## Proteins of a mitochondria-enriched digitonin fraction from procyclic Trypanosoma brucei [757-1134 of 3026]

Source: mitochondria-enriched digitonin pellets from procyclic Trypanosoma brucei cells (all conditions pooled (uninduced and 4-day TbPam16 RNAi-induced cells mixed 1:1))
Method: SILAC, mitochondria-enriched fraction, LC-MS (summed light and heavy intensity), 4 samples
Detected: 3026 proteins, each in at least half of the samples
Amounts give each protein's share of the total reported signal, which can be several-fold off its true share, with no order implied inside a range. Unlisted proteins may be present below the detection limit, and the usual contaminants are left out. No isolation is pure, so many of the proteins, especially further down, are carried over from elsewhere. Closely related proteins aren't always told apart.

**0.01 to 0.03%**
Id,Name
CFAP43,Cilia- and flagella-associated protein 43
Tb11.02.5420,"NADPH-cytochrome p450 reductase, putative"
Tb11.0560,"intraflagellar transport protein IFT172, putative (IFT172)"
Tb11.1780,"retrotransposon hot spot protein 1 (RHS1, pseudogene), putative"
Tb11.v5.0196,"hypothetical protein, conserved"
Tb11.v5.0325,"retrotransposon hot spot (RHS) protein, putative"
Tb11.v5.0326,"retrotransposon hot spot (RHS) protein, putative"
Tb11.v5.0624,"retrotransposon hot spot protein (PHS), putative"
Tb11.v5.0638,"serine carboxypeptidase III precursor, putative (CBP1)"
TB927.1.1730,Treble clef zinc finger domain-containing protein
TB927.1.1930,"phosphatidylinositol 3-kinase, putative"
TB927.1.2120,"calpain, putative,cysteine peptidase, Clan CA, family C2, putative"
TB927.1.2260,"calpain-like protein fragment, putative"
Tb927.1.240,"retrotransposon hot spot protein (RHS, pseudogene), putative"
TB927.1.2750,Uncharacterized protein
TB927.1.860,Transmembrane protein
Tb927.10.10280,"microtubule-associated protein, putative"
Tb927.10.1070,"cell division protein kinase 2 homolog 1,cdc2- like protein kinase (CRK1)"
Tb927.10.10730,hypothetical protein
Tb927.10.12510,"P-type H -ATPase, putative"
Tb927.10.12960,"ras-related protein rab-5,small GTPase, putative (RAB5A)"
Tb927.10.13740,"calcium-dependent lipid binding protein, putative,synaptotagmin, putative (CaLB)"
Tb927.10.13800,"hypothetical protein, conserved"
Tb927.10.14030,"hypothetical protein, conserved"
Tb927.10.14040,"vacuolar ATP synthase subunit c, putative"
Tb927.10.14110,"sjogren s syndrome nuclear autoantigen 1, putative"
Tb927.10.14180,"protein transport protein SEC13, putative,cytosolic coat protein, putative"
Tb927.10.14740,"hypothetical protein, conserved"
Tb927.10.14860,"hypothetical protein, conserved"
Tb927.10.14890,"C-terminal motor kinesin, putative (TBKIFC1)"
Tb927.10.14980,"intraflagellar transport protein IFT52, putative (IFT52)"
Tb927.10.1500,"methionyl-tRNA synthetase, putative (MetRS)"
Tb927.10.15180,"nucleosome assembly protein, putative"
Tb927.10.1550,"proteasome regulatory non-ATP-ase subunit 5,19S proteasome regulatory subunit (RPN5)"
Tb927.10.15710,mitochondrial carrier protein (MCP7)
Tb927.10.15720,"proteasome regulatory non-ATP-ase subunit 9,19S proteasome regulatory subunit (RPN9)"
Tb927.10.15850,peroxin 12 (PEX12)
Tb927.10.2020,hexokinase (HK2)
Tb927.10.230,"proteasome alpha 5 subunit, putative,20S proteasome subunit alpha 5"
Tb927.10.2370,"RNA-binding protein, putative (LA)"
Tb927.10.2380,"hypothetical protein, conserved"
Tb927.10.2550,malate dehydrogenase-related
Tb927.10.2810,"hypothetical protein, conserved"
Tb927.10.2880,"calcium channel protein, putative"
Tb927.10.290,"proteasome alpha 2 subunit, putative"
Tb927.10.2900,"importin beta-1 subunit, putative"
Tb927.10.2950,"hypothetical protein, conserved"
Tb927.10.2970,"hypothetical protein, conserved"
Tb927.10.3030,"proteasome regulatory non-ATPase subunit 11,19S proteasome regulatory subunit, Metallo-peptidase, Clan MP, Family M67 (RPN11)"
Tb927.10.3080,"methionine biosynthetic protein, putative"
Tb927.10.3640,"hypothetical protein, conserved"
Tb927.10.3770,predicted TPR repeat protein
Tb927.10.390,"hypothetical protein, conserved"
Tb927.10.4040,3-keto-dihydrosphingosine reductase
Tb927.10.430,"hypothetical protein, conserved"
Tb927.10.4430,pumillo RNA binding protein PUF1 (PUF1)
Tb927.10.4610,"dolicholphosphate-mannose synthase, putative (DPMS)"
Tb927.10.5120,
Tb927.10.5220,"hypothetical protein, conserved"
Tb927.10.5230,"ADP-ribosylation factor, putative"
Tb927.10.5670,"N-acetyltransferase subunit Nat1, putative (NAT1)"
Tb927.10.5830,"hypothetical protein, conserved"
Tb927.10.600,"hypothetical protein, conserved"
Tb927.10.6730,"hypothetical protein, conserved"
Tb927.10.770,"hypothetical protein, conserved"
Tb927.10.8080,"hypothetical protein, conserved"
Tb927.10.8640,"hypothetical protein, conserved"
Tb927.10.8720,"CCR4-NOT transcription complex subunit 10, putative"
Tb927.10.9430,"phosphoribosylpyrophosphate synthetase, putative (PRS)"
Tb927.11.10070,"hypothetical protein, conserved"
Tb927.11.1010,"chaperone protein DNAj, putative"
Tb927.11.10140,"hypothetical protein, conserved"
Tb927.11.10260,"hypothetical protein, conserved"
Tb927.11.10560,"eukaryotic translation initation factor 4 gamma, putative"
Tb927.11.10690,"hypothetical protein, conserved"
Tb927.11.1070,"glycosomal transporter (GAT3), putative (gat3)"
Tb927.11.10780,"hypothetical protein, conserved"
Tb927.11.1150,"radial spoke protein RSP3, putative"
Tb927.11.11950,"cytochrome oxidase assembly protein, putative"
Tb927.11.11980,"microtubule-associated protein,corset-associated protein 15 (CAP15)"
Tb927.11.12150,flagellar protein essential for flagellar pocket biogenesis (BILBO1)
Tb927.11.12220,catalytic subunit of the vacuolar transporter chaperone 4
Tb927.11.12680,"prefoldin subunit 2, putative"
Tb927.11.12880,"hypothetical protein, conserved"
Tb927.11.13290,mitochondrial import inner membrane translocase subunit tim17 (Tim17)
Tb927.11.13520,"hypothetical protein, conserved"
Tb927.11.13910,"hypothetical protein, conserved"
Tb927.11.14300,"dynein intermediate chain IC70, putative"
Tb927.11.14970,"hypothetical protein, conserved"
Tb927.11.15080,"hypothetical protein, conserved"
Tb927.11.15240,"small GTPase, putative,ras-related protein rab-2a, putative (RAB2)"
Tb927.11.15420,"hypothetical protein, conserved"
Tb927.11.15910,iron superoxide dismutase
Tb927.11.16090,"outer dynein arm docking complex, putative (DC2)"
Tb927.11.1620,"hypothetical protein, conserved"
Tb927.11.16400,"kinetoplast DNA-associated protein, putative"
Tb927.11.16860,mitochondrial RNA binding protein (MRB8620)
Tb927.11.1700,"hypothetical protein, conserved"
Tb927.11.180,"electron transfer flavoprotein, putative"
Tb927.11.1990,"arginyl-tRNA synthetase, putative"
Tb927.11.2300,"eukaryotic peptide chain release factor subunit 1, putative (ERF1)"
Tb927.11.2380,"phosphoglycerate kinase, putative"
Tb927.11.2530,"kinteoplast poly(A) polymerase complex 1 subunit,mitochondrial edited mRNA stability factor 1 subunit,mitochondrial RNA binding complex 1 subunit"
Tb927.11.2570,"hypothetical protein, conserved"
Tb927.11.2620,"hypothetical protein, conserved"
Tb927.11.2750,"hypothetical protein, conserved"
Tb927.11.2950,Nucleoporin (TbNup89)
Tb927.11.3260,"mitochondrial DNA polymerase I protein D, putative (POLID)"
Tb927.11.3500,"hypothetical protein, conserved"
Tb927.11.4900,"guanine nucleotide-binding beta subunit-like protein,G-protein (beta)-like protein,beta transducin-like protein"
Tb927.11.5000,"dynein intermediate chain IC78, putative"
Tb927.11.530,"RNA-binding protein, putative (RBP3)"
Tb927.11.5390,"hypothetical protein, conserved"
Tb927.11.5500,"mitochondrial RNA binding protein 1,mitochondrial edited mRNA stability factor 1,Mitochondrial poly(A) polymerase 1"
Tb927.11.6000,"hypothetical protein, conserved"
Tb927.11.6370,"leucine-rich repeat protein (LRRP), putative"
Tb927.11.6470,"hypothetical protein, conserved"
Tb927.11.6570,"hypothetical protein, conserved"
Tb927.11.6740,"pumilio/PUF RNA binding protein 10, putative"
Tb927.11.6790,predicted WD40 repeat protein
Tb927.11.7250,"hypothetical protein, conserved"
Tb927.11.7270,"proteasome beta 3 subunit, putative (PSB3)"
Tb927.11.8050,"hypothetical protein, conserved"
Tb927.11.8060,"hypothetical protein, conserved"
Tb927.11.8770,"ATP-dependent RNA helicase FAL1, putative"
Tb927.11.8800,"hypothetical protein, conserved"
Tb927.11.9420,"ATP synthase, putative"
Tb927.11.9670,"glycine synthase, putative (GCVT1)"
Tb927.2.2440,proteasome regulatory non-ATPase subunit 6 (RPN6)
Tb927.2.2670,histone H4 variant
Tb927.2.3080,"fatty acid desaturase, putative,oleate desaturase, putative"
Tb927.2.450,"retrotransposon hot spot protein 4 (RHS4), putative"
Tb927.2.5760,"hypothetical protein, conserved"
Tb927.2.6070,mitochondrial RNA binding complex 1 subunit (MRB6070)
Tb927.3.1600,"hypothetical protein, conserved"
Tb927.3.1810,"hypothetical protein, conserved"
Tb927.3.1920,NOT5 protein (NOT5)
Tb927.3.2890,"radial spoke protein RSP10, putative"
Tb927.3.3410,"aspartyl aminopeptidase, putative,metallo-peptidase, Clan MH, Family M20"
Tb927.3.4190,"endosomal integral membrane protein, putative"
Tb927.3.4260,"hypothetical protein, conserved"
Tb927.3.4680,"RAB GDP dissociation inhibitor alpha, putative"
Tb927.3.4790,"aminopeptidase, putative,metallo-peptidase, Clan MA(E) Family M1"
Tb927.3.4850,"enoyl-CoA hydratase, mitochondrial precursor, putative"
Tb927.3.4990,"oxidoreductase, putative"
Tb927.3.5350,"hypothetical protein, conserved"
Tb927.3.5430,"hypothetical protein, conserved"
Tb927.3.5520,26S proteasome regulatory non-ATPase subunit (RPN1)
Tb927.3.5530,Tb-292 membrane associated protein (Tb-292)
Tb927.3.680,"cytochrome P450, putative"
Tb927.3.750,"hypothetical protein, conserved"
Tb927.4.1270,"ruvB-like DNA helicase, putative"
Tb927.4.1670,"hypothetical protein, conserved"
Tb927.4.1920,"GPI transamidase, putative (TbGPI16)"
Tb927.4.1930,"RNA-binding protein, putative (EIF3D)"
Tb927.4.2040,ALBA-Domain Protein (ALBA3)
Tb927.4.2060,"hypothetical protein, conserved"
Tb927.4.2880,Nucleoporin (TbNup225)
Tb927.4.3660,"hypothetical protein, conserved"
Tb927.4.3680,"protein phosphatase 2C, putative"
Tb927.4.3810,"DNA-directed RNA polymerase II subunit 2, putative,RNA polymerase subunit, putative (RPB2)"
Tb927.4.3840,"nucleolar protein, putative"
Tb927.4.4210,"ATP-dependent zinc metallopeptidase, putative,metallo-peptidase, Clan MA(E) Family M41"
Tb927.4.4350,"hypothetical protein, conserved"
Tb927.4.4690,"hypothetical protein, conserved"
Tb927.4.750,"50S ribosomal protein L7Ae, putative"
Tb927.4.860,"hypothetical protein, conserved"
Tb927.5.1530,"hypothetical protein, conserved"
Tb927.5.1820,"60S acidic ribosomal protein, putative"
Tb927.5.2150,"hypothetical protein, conserved"
Tb927.5.2530,"hypothetical protein, conserved"
Tb927.5.2850,"radial spoke protein RSP2, putative"
Tb927.5.2940,"stress-induced protein sti1, putative"
Tb927.5.2950,"hypothetical protein, conserved"
Tb927.5.3120,"eukaryotic translation initiation factor 2 beta subunit, putative"
Tb927.5.3390,"ADG1, pseudogene"
Tb927.5.3980,"hypothetical protein, conserved"
Tb927.5.550,"vacuolar ATP synthase, putative"
Tb927.5.900,"oligosaccharyl transferase subunit, putative"
Tb927.6.1660,"hypothetical protein, conserved"
Tb927.6.2490,"hypothetical protein, conserved"
Tb927.6.2560,"hypothetical protein, conserved"
Tb927.6.3940,"hypothetical protein, conserved"
Tb927.6.4130,"hypothetical protein, conserved"
Tb927.6.5000,"hypothetical protein, conserved"
Tb927.7.1060,"hypothetical protein, conserved"
Tb927.7.1080,"hypothetical protein, conserved"
Tb927.7.2200,"hypothetical protein, conserved"
Tb927.7.2240,"hypothetical protein, conserved"
Tb927.7.2300,Nucleoporin (TbNup132)
Tb927.7.2550,proteasome regulatory ATPase subunit 5 (RPT5)
Tb927.7.2650,"hypothetical protein, conserved"
Tb927.7.2980,"hypothetical protein, conserved"
Tb927.7.3520,"mitochondrial pyruvate carrier protein 2, putative"
Tb927.7.3620,"tyrosyl-tRNA synthetase, putative"
Tb927.7.3750,"TFIIF-stimulated CTD phosphatase, putative"
Tb927.7.3810,"hypothetical protein, conserved"
Tb927.7.4270,"hypothetical protein, conserved"
Tb927.7.4500,"hypothetical protein, conserved"
Tb927.7.4550,60S ribosomal protein-like
Tb927.7.4790,"proteasome beta 6 subunit,20S proteasome beta 6 subunit, putative (BETA6)"
Tb927.7.4900,"5-3 exonuclease XRNA, putative,exoribonuclease 1, putative (XRNA)"
Tb927.7.4910,"hypothetical protein, conserved"
Tb927.7.5680,"deoxyribose-phosphate aldolase, putative"
Tb927.7.640,"hypothetical protein, conserved"
Tb927.7.6660,"chaperone protein DNAj, putative"
Tb927.7.680,"chaperone protein DNAj, putative"
Tb927.7.6890,"hypothetical protein, conserved"
Tb927.8.1720,"phosphatidylglycerophosphate synthase, putative"
Tb927.8.2300,"hypothetical protein, conserved"
Tb927.8.3380,"electron transfer protein, putative"
Tb927.8.3630,"folate transporter, putative,expression site-associated gene 10 (ESAG10) protein, putative"
Tb927.8.3790,"paraflagellar rod component, putative (PFC2)"
Tb927.8.4010,flagellum-adhesion glycoprotein (fla1)
Tb927.8.4100,"hypothetical protein, conserved"
Tb927.8.4380,"hypothetical protein, conserved"
Tb927.8.4400,"hypothetical protein, conserved"
Tb927.8.4640,"flagellar protofilament ribbon protein, putative"
Tb927.8.4930,"hypothetical protein, conserved"
Tb927.8.5200,"hypothetical protein, conserved"
Tb927.8.5260,"60S ribosomal protein L39, putative"
Tb927.8.6750,"translationally controlled tumor protein (TCTP), putative"
Tb927.8.6960,"hypothetical protein, conserved"
Tb927.8.7380,"dihydrolipoamide dehydrogenase, point mutation,acetoin dehydrogenase e3 component, putative"
Tb927.8.7400,RNA polymerase IIA largest subunit (RPB1)
Tb927.8.7700,"amino acid transporter, putative"
Tb927.8.8170,"mitochondrial RNA binding protein 1, putative (MRB8170)"
Tb927.8.8200,"hypothetical protein, conserved"
Tb927.8.8300,"amino acid transporter, putative"
Tb927.8.900,splicing factor TSR1 (TSR1)
Tb927.9.10500,"hypothetical protein, conserved"
Tb927.9.10560,"hypothetical protein, conserved"
Tb927.9.10790,hypothetical protein
Tb927.9.10890,"hypothetical protein, conserved"
Tb927.9.11600,unspecified product (gim5B)
Tb927.9.11770,"hypothetical protein, conserved"
Tb927.9.13440,"hypothetical protein, conserved"
Tb927.9.14070,"short-chain dehydrogenase, putative"
Tb927.9.14100,"hypothetical protein, conserved"
Tb927.9.14200,"hypothetical protein, conserved"
Tb927.9.14240,Nucleoporin (Nup82)
Tb927.9.2270,"hypothetical protein, conserved"
Tb927.9.2650,"hypothetical protein, conserved"
Tb927.9.3780,"hypothetical protein, conserved"
Tb927.9.5440,"actin, putative"
Tb927.9.5590,DNA topoisomerase ii (TOP2)
Tb927.9.7180,"adenosine monophosphate deaminase, putative,AMP deaminase, putative"
Tb927.9.7190,"oxidoreductase, putative"
Tb927.9.8160,"chaperone protein DNAj, putative"
Tb927.9.9060,"Lsm12 protein, putative"
XAC1,PBP1-interacting protein XAC1

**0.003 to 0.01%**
Id,Protein name
CFAP44,Cilia- and flagella-associated protein 44
H2F2,REH2-associated factor 2
REL2,"RNA-editing ligase 2, mitochondrial"
Tb11.v5.0810,"glutamyl-tRNA synthetase, putative"
Tb927.1.1560,"vesicular-fusion protein nsf, putative,N-ethylmaleimide sensitive factor (NsF)"
TB927.1.740,Phosphatidylinositol-4-phosphate 5-kinase related
Tb927.10.10130,mitochondrial RNA binding complex 1 subunit (MRB10130)
Tb927.10.10160,"hypothetical protein, conserved"
Tb927.10.12180,"hypothetical protein, conserved"
Tb927.10.13830,"chaperone protein DNAj, putative"
Tb927.10.14810,"hypothetical protein, conserved"
Tb927.10.15000,"hypothetical protein, conserved"
Tb927.10.1630,unspecified product (RLI)
Tb927.10.1660,"hypothetical protein, conserved"
Tb927.10.1970,"hypothetical protein, conserved"
Tb927.10.240,"peroxin 14, putative (PEX14)"
Tb927.10.3520,protease regulatory ATPase subunit 4 (RPT4)
Tb927.10.3590,"hypothetical protein, conserved"
Tb927.10.3710,proteasome activator protein PA26
Tb927.10.4130,"NDUFA5/B13 subunit, putative"
Tb927.10.5350,"dynein heavy chain, putative"
Tb927.10.5630,"hypothetical protein, conserved"
Tb927.10.6180,"hypothetical protein, conserved"
Tb927.10.6670,"dynein light chain, putative"
Tb927.10.6840,"hypothetical protein, conserved"
Tb927.10.7290,"hypothetical protein, conserved"
Tb927.10.7610,"hypothetical protein, conserved"
Tb927.10.7690,rib72 protein- like protein
Tb927.10.8200,"hypothetical protein, conserved"
Tb927.10.9650,"hypothetical protein, conserved"
Tb927.10.9810,"hypothetical protein, conserved"
Tb927.11.10370,glycosyl hydrolase-like protein
Tb927.11.11210,"paraflagellar rod component, putative (PFC17)"
Tb927.11.11280,"hypothetical protein, conserved"
Tb927.11.11730,"MRP protein, putative"
Tb927.11.13510,"hypothetical protein, conserved"
Tb927.11.14120,"phenylalanyl-tRNA synthetase alpha chain, putative"
Tb927.11.14360,mitochondrial carrier protein (MCP2)
Tb927.11.1480,"receptor-type adenylate cyclase GRESAG 4, putative"
Tb927.11.15990,nucleoporin Nup109 (TbNup109)
Tb927.11.16220,"hypothetical protein, conserved"
Tb927.11.16890,"hypothetical protein, conserved"
Tb927.11.1690,"hypothetical protein, conserved"
Tb927.11.2130,proteasome regulatory non-ATP-ase subunit 3 (RPN3)
Tb927.11.2370,"hypothetical protein, conserved"
Tb927.11.2430,"Cytoplasmic dynein 2 heavy chain (DYNC2H1), putative,Cytoplasmic dynein 2 heavy chain (DYNC2H2), putative (DHC1b)"
Tb927.11.3570,"aminopeptidase, putative,metallo-peptidase, Clan MA(E) Family M1"
Tb927.11.3740,proteasome regulatory ATPase subunit 2 (RPT2)
Tb927.11.4200,"lectin, putative,mannose-specific lectin, putative"
Tb927.11.4540,nucleoporin 48 (TbNup48)
Tb927.11.4880,"hypothetical protein, conserved"
Tb927.11.4920,"hypothetical protein, conserved"
Tb927.11.5440,malic enzyme
Tb927.11.7470,"hypothetical protein, conserved"
Tb927.11.8990,"cation transporter, putative"
Tb927.11.9130,"replication factor A, 51kDa subunit, putative"
Tb927.11.9140,mitochondrial RNA binding complex 1 subunit (MRB0880)
Tb927.11.9280,"hypothetical protein, conserved"
Tb927.11.9360,"prenyltransferase, putative"
Tb927.2.2130,"small GTP-binding protein RAB6, putative"
Tb927.2.2210,"hypothetical protein, conserved"
Tb927.2.3370,"UDP-Gal or UDP-GlcNAc-dependent glycosyltransferase, putative"
Tb927.2.4090,"hypothetical protein, conserved"
Tb927.2.4330,
Tb927.2.4830,"TFIIF-stimulated CTD phosphatase, putative"
Tb927.2.5240,"PRP19-like protein, putative (TbPRP19)"
Tb927.3.1060,"hypothetical protein, conserved (pseudogene),hypothetical protein, conserved, interrupted"
Tb927.3.3200,"hypothetical protein, conserved"
Tb927.3.3630,"elongation factor ts, putative (EF-TS)"
Tb927.3.3890,"hypothetical protein, conserved"
Tb927.3.4030,"hypothetical protein, conserved"
Tb927.3.4380,"Tob55, putative"
Tb927.3.4650,"C-8 sterol isomerase, putative"
Tb927.3.4970,"hypothetical protein, conserved"
Tb927.3.5340,"Hsc70-interacting protein (Hip), putative"
Tb927.3.640,"hypothetical protein, conserved"
Tb927.3.780,proteasome alpha 7 subunit (TbPSA7)
Tb927.3.940,"hypothetical protein, conserved"
Tb927.4.1610,"hypothetical protein, conserved"
Tb927.4.1740,"hypothetical protein, conserved"
Tb927.4.2070,"antigenic protein, putative"
Tb927.4.330,"hypothetical protein, conserved"
Tb927.4.4050,glycosomal transporter (GAT1) (GAT1)
Tb927.4.630,"hypothetical protein, conserved"
Tb927.5.1130,"hypothetical protein, conserved"
Tb927.5.1630,"hypothetical protein, conserved"
Tb927.5.1900,"hypothetical protein, conserved"
Tb927.5.3030,"intraflagellar transport protein IFT122, putative (IFT122B)"
Tb927.5.4460,Major vault protein
Tb927.5.800,"casein kinase I, isoform 2 (CK1.2)"
Tb927.6.1090,proteasome regulatory ATPase subunit 3 (RPT3)
Tb927.6.1200,"hypothetical protein, conserved"
Tb927.6.1550,"leucine-rich repeat protein (LRRP), putative"
Tb927.6.1570,"2-hydroxy-3-oxopropionate reductase, putative"
Tb927.6.3090,"hypothetical protein, conserved"
Tb927.6.3140,"hypothetical protein, conserved"
Tb927.6.3500,"endosomal trafficking protein RME-8, putative"
Tb927.7.3590,"hypothetical protein, conserved"
Tb927.7.3630,"TPR-repeat-containing chaperone protein DNAJ, putative"
Tb927.7.4470,"hypothetical protein, conserved"
Tb927.7.7080,mitochondrial glycoprotein-like protein
Tb927.8.1490,"hypothetical protein, conserved"
Tb927.8.1960,"hypothetical protein, conserved"
Tb927.8.2200,"terbinafine resistance locus protein (yip1), putative"
Tb927.8.2600,"hypothetical protein, conserved"
Tb927.8.2640,"ubiquitin-activating enzyme E1, putative (UBA1)"
Tb927.8.2850,Poly(A)-specific ribonuclease PARN-1
Tb927.8.4610,small GTP-binding protein Rab1 (Trab1)
Tb927.8.4890,"endoplasmic reticulum oxidoreductin, putative,pol-associated gene 1"
Tb927.8.5760,"hypothetical protein, conserved"
Tb927.8.6480,CAF17 C-terminal domain-containing protein
Tb927.8.920,"ubiquitin-conjugating enzyme E2, putative,ubiquitin-protein ligase, putative,ubiquitin carrier protein, putative"
Tb927.9.11000,"small GTPase, putative,GTP-binding protein, putative (RAB7)"
Tb927.9.12070,"hypothetical protein, conserved"
Tb927.9.13070,predicted heat shock factor binding protein
Tb927.9.2450,"electon transport protein SCO1/SCO2, putative"
Tb927.9.4360,
Tb927.9.5210,"glutaminyl-tRNA synthetase, putative"
Tb927.9.5410,"hypothetical protein, conserved"
Tb927.9.6060,"2Fe-2S iron-sulfur cluster binding domain containing protein, putative"
Tb927.9.6450,"hypothetical protein, conserved"
Tb927.9.6510,"hypothetical protein, conserved"
Tb927.9.8200,"hypothetical protein, conserved"
Tb927.9.9550,"hypothetical protein, conserved"
Tb927.9.9670,"proteasome alpha 1 subunit, putative,20S proteasome subunit alpha-6, (putative) (TbPSA6)"
Tb927.9.9710,"hypothetical protein, conserved"
Tb927.9.9810,"hypothetical protein, conserved"